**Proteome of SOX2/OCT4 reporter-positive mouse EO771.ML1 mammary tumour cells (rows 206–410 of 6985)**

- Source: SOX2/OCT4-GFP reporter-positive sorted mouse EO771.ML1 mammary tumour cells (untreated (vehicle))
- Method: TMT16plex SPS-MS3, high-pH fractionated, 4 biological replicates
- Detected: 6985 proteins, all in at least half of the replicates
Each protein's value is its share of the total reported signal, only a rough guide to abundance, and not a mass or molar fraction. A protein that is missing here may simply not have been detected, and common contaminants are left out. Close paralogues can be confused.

- Sqstm1 [Q64337] | 0.062%
- Eif5b [Q05D44] | 0.062%
- Afdn [Q9QZQ1] | 0.062%
- Rps4x [P62702] | 0.062%
- Mcm2 [P97310] | 0.062%
- Mia3 [Q8BI84] | 0.061%
- Rplp0 [Q5M8R8] | 0.061%
- Iars1 [Q8BU30] | 0.061%
- Dnajc13 [D4AFX7] | 0.061%
- Fscn1 [Q61553] | 0.061%
- Ecpas [Q6PDI5] | 0.061%
- Srrm2 [Q8BTI8] | 0.061%
- Hnrnpk [Q3TL71] | 0.061%
- Nudc [O35685] | 0.061%
- Kif4 [P33174] | 0.061%
- Gars1 [Q9CZD3] | 0.061%
- Ybx1 [Q810K5] | 0.06%
- Sf3b2 [Q3UJB0] | 0.06%
- Mthfd1l [Q3V3R1] | 0.06%
- Ddb1 [Q3U1J4] | 0.06%
- Kpnb1 [Q3TFE8] | 0.06%
- Ncapd2 [A0A0R4J0H7] | 0.06%
- Rps3a [P97351] | 0.06%
- Anxa1 [Q4FJV4] | 0.059%
- Hspa4l [P48722] | 0.059%
- Syne2 [Q6ZWQ0] | 0.059%
- Eef1d [Q80T06] | 0.059%
- Hspg2 [E9PZ16] | 0.059%
- Eef1b [O70251] | 0.059%
- Ganab [A1A4T2] | 0.059%
- Nolc1 [A0A286YDA2] | 0.059%
- Eea1 [Q8BL66] | 0.059%
- Eif2s2 [Q99L45] | 0.059%
- Nup93 [Q8BJ71] | 0.059%
- Rps2 [Q3TL20] | 0.058%
- Clip1 [Q922J3] | 0.058%
- Hyou1 [Q9JKR6] | 0.058%
- Macf1 [B1ARU1] | 0.058%
- Cep170 [Q6A065] | 0.058%
- Gpi [P06745] | 0.058%
- Kif5b [Q61768] | 0.058%
- Hnrnpab [Q544Z3] | 0.058%
- Vdac2 [G3UX26] | 0.058%
- Lonp1 [Q8CGK3] | 0.057%
- Rock2 [F8VPK5] | 0.057%
- Ddx1 [Q91VR5] | 0.057%
- Stat1 [Q8C3V4] | 0.057%
- Utp20 [E9QK83] | 0.057%
- Taldo1 [Q93092] | 0.057%
- Tcof1 [H3BL37] | 0.057%
- Bod1l [E9Q6J5] | 0.056%
- Hnrnpc [Q9Z204] | 0.056%
- Rpl4 [Q9D8E6] | 0.056%
- Por [P37040] | 0.056%
- Eif3b [Q8JZQ9] | 0.056%
- Gmps [B2RRH9] | 0.056%
- Hspe1 [Q4KL76] | 0.056%
- Atrx [Q61687] | 0.056%
- Got2 [P05202] | 0.056%
- Sf3a1 [Q8K4Z5] | 0.056%
- Gls [D3Z7P3] | 0.055%
- Eftud2 [Q3TMY8] | 0.055%
- Msh6 [Q8C2N9] | 0.055%
- Tuba1a [P68369] | 0.055%
- Ap2b1 [Q5SWR1] | 0.055%
- Rps19 [Q9CZX8] | 0.055%
- Syncrip [G3V018] | 0.055%
- Rps12 [A0A1W2P7A1] | 0.055%
- Dis3 [Q9CSH3] | 0.055%
- Tufm [Q8BFR5] | 0.055%
- Eif3d [O70194] | 0.055%
- Wdr1 [O88342] | 0.055%
- Parp14 [Q2EMV9] | 0.055%
- Cap1 [P40124] | 0.055%
- Ascc3 [E9PZJ8] | 0.054%
- Yars [A2A7S7] | 0.054%
- Hnrnpa3 [Q5FB19] | 0.054%
- Csde1 [Q3U1S6] | 0.054%
- Trrap [A0A1D5RLL4] | 0.054%
- Ifi204 [P0DOV2] | 0.054%
- Hectd1 [F8WIE5] | 0.054%
- Dars1 [Q922B2] | 0.054%
- Abcf1 [Q6P542] | 0.054%
- Cnot1 [Q6ZQ08] | 0.054%
- Npepps [Q11011] | 0.054%
- Nup133 [Q8R0G9] | 0.054%
- Aco2 [Q99KI0] | 0.054%
- Psmd1 [Q3TXS7] | 0.053%
- Rnh1 [A0A1B0GSG5] | 0.053%
- Nomo1 [Q6GQT9] | 0.053%
- Serpinh1 [Q3TWG9] | 0.053%
- Ppa1 [Q3UA53] | 0.053%
- Supt16 [G3X956] | 0.052%
- Acin1 [Q9JIX8] | 0.052%
- Parp1 [Q3TX36] | 0.052%
- Ywhah [P68510] | 0.052%
- Rpl30 [Q58DZ3] | 0.052%
- Cenpf [E9Q3P4] | 0.052%
- Rpl10 [I7HLV2] | 0.052%
- Ssb [Q564E6] | 0.051%
- Ap3b1 [Q9Z1T1] | 0.051%
- Rrp12 [Q6P5B0] | 0.051%
- Rpl10a [Q5XJF6] | 0.051%
- Pds5b [F8WHU5] | 0.051%
- Rab1 [Q5SW88] | 0.051%
- Hnrnpa1 [Q5EBP8] | 0.051%
- Rpl17 [Q80V08] | 0.051%
- Sympk [Q80X82] | 0.051%
- Nono [Q3UM20] | 0.051%
- Usp14 [Q9JMA1] | 0.051%
- Rangap1 [Q91YS2] | 0.051%
- Cars1 [Q9ER72] | 0.051%
- Nars1 [Q8BP47] | 0.051%
- Polr2a [A0A0R4J0V5] | 0.05%
- Nup98 [Q6PFD9] | 0.05%
- H2ac15 [Q8CGP7] | 0.05%
- Tomm70 [Q9CZW5] | 0.05%
- Psmd3 [P14685] | 0.05%
- 1300001I01Rik [A0A0R4J140] | 0.05%
- Gspt1 [Q8CCV1] | 0.05%
- Shmt2 [Q9CZN7] | 0.05%
- Samd9l [E9PX59] | 0.05%
- Pds5a [E9QPI5] | 0.05%
- Hmgb1 [Q58EV5] | 0.05%
- Arhgdia [Q99PT1] | 0.05%
- Slc25a5 [Q545A2] | 0.05%
- Ssrp1 [Q08943] | 0.049%
- Ehd1 [Q8K1X5] | 0.049%
- Rrm1 [P07742] | 0.049%
- Fus [Q3UK30] | 0.049%
- Nnt [Q61941] | 0.049%
- Nop58 [Q6DFW4] | 0.049%
- Sfpq [Q8VIJ6] | 0.049%
- Ubr2 [Q6WKZ8] | 0.049%
- Copb2 [O55029] | 0.049%
- Psmc2 [P46471] | 0.049%
- Copg1 [Q9QZE5] | 0.049%
- Flii [Q9JJ28] | 0.049%
- Aplp2 [Q61482] | 0.048%
- Hdgf [P51859] | 0.048%
- Rad50 [P70388] | 0.048%
- Eif2s1 [Q6ZWX6] | 0.048%
- Anln [Q8K298] | 0.048%
- Ywhaz [P63101] | 0.048%
- St13 [Q3U8D2] | 0.048%
- Larp1 [Z4YJT3] | 0.048%
- Gsn [P13020] | 0.048%
- Polr1a [O35134] | 0.048%
- Pgd [Q9DCD0] | 0.048%
- Rpl23 [P62830] | 0.048%
- Mvp [E9Q3X0] | 0.048%
- Mtdh [Q80WJ7] | 0.048%
- Nup153 [Q80WR0] | 0.048%
- Srp54 [P14576] | 0.048%
- Top1 [Q04750] | 0.047%
- Ide [F6RPJ9] | 0.047%
- Ppp2r1a [Q76MZ3] | 0.047%
- Xdh [Q00519] | 0.047%
- Tjp1 [P39447] | 0.047%
- Rtcb [Q99LF4] | 0.047%
- Hmgb2 [P30681] | 0.047%
- Hcfc1 [Q61191] | 0.047%
- Rps15a [P62245] | 0.047%
- Plaa [P27612] | 0.047%
- Gstp1 [P19157] | 0.047%
- Rpl19 [Q5I0T8] | 0.047%
- Hadha [Q8BMS1] | 0.047%
- Rars1 [Q9D0I9] | 0.046%
- Tnks1bp1 [B9EKJ7] | 0.046%
- Ctps1 [P70698] | 0.046%
- Sae1 [Q9R1T2] | 0.046%
- Rpl9 [Q5EBQ6] | 0.046%
- 9030624J02Rik [I1E4X5] | 0.046%
- Dctn1 [E9Q3M3] | 0.046%
- Oxct1 [Q9D0K2] | 0.046%
- Fdps [Q4FJN9] | 0.046%
- Nop56 [Q9D6Z1] | 0.046%
- Lap3 [Q9CPY7] | 0.046%
- Thoc2 [B1AZI6] | 0.046%
- Ubap2 [Q91VX2] | 0.046%
- Sec31a [Q3UPL0] | 0.046%
- Copb1 [Q9JIF7] | 0.045%
- Lrrfip1 [Q3UZ39] | 0.045%
- Snrpd2 [P62317] | 0.045%
- Fh [P97807] | 0.045%
- Hk2 [O08528] | 0.045%
- Kif15 [Q6P9L6] | 0.045%
- Cald1 [E9QA15] | 0.045%
- Gemin5 [A2AFQ9] | 0.045%
- Slc3a2 [P10852] | 0.045%
- G3bp1 [Q571F9] | 0.045%
- Vcpip1 [Q8CDG3] | 0.045%
- Uba2 [Q9Z1F9] | 0.045%
- Kntc1 [Q8C3Y4] | 0.045%
- Slk [O54988] | 0.044%
- Tes [Q99L61] | 0.044%
- Safb [D3YXK2] | 0.044%
- Pygb [Q3V3U0] | 0.044%
- Ywhag [A8IP69] | 0.044%
- Wnk1 [P83741] | 0.044%
- Vps35 [Q3TRJ1] | 0.044%
- Phb2 [O35129] | 0.044%
- Impdh2 [Q3U9N8] | 0.044%
- Glod4 [Q9CPV4] | 0.044%
- FAM120A [Q6A0A9] | 0.044%